Clstn3 Calsyntenin-3 in Rattus norvegicus

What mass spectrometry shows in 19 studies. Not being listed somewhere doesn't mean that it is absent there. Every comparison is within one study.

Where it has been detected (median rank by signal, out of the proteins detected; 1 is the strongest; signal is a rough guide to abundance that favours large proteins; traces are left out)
- neurointermediate lobe of pituitary — no. 1500 of 7000 (1 study)
- cerebellar white matter — no. 1800 of 4900 (1 study)
- brain — no. 2300 of 5700 (2 studies, 2000 to 2600)
- lateral septum — no. 1900 of 3800 (1 study)
- hippocampus — no. 3000 of 6800 (4 studies, 2300 to 4500)
- cerebellum molecular layer — no. 2700 of 5100 (1 study)
- cortical neurons — no. 2800 of 4700 (1 study)
- frontal cortex — no. 3500 of 5800 (2 studies, 3300 to 3800)
- spinal cord — no. 4400 of 6600 (3 studies, 2700 to 4500)

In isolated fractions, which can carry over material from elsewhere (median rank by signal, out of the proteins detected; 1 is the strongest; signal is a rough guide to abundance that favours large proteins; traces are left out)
- cultured neuronal cells, culture medium — no. 300 of 2900 (1 study)
- PC12 cells, culture medium — no. 440 of 1600 (2 studies, 340 to 540)

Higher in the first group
- VAMP7 knockout vs wild type, in secreted proteins in the culture medium of rat PC12 cells: 3.6x (n=3)
- cryoapplication spinal cord injury site vs intact (15 h), in spinal cord of adult Sprague-Dawley rats: 1.7x (n=2)

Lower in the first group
- thapsigargin 200 nM (4 h) vs untreated, in rat INS-1E insulinoma cells: 2.3x (n=2)
- thapsigargin 200 nM (16 h) vs untreated, in rat INS-1E insulinoma cells: 3.1x (n=2)
- thapsigargin 200 nM (24 h) vs untreated, in rat INS-1E insulinoma cells: 2.8x (n=2)